Title: Macaca fascicularis Extended synaptotagmin 2 (ESYT2) [A0A2K5V7X0]

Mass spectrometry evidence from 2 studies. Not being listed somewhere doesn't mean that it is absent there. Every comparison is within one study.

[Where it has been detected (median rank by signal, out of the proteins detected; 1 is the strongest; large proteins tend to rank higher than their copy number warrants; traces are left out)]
cerebral cortex: rank 1700 of 5300 (1 study)
spinal cord: rank 2100 of 5200 (1 study)
liver: rank 2300 of 4300 (1 study)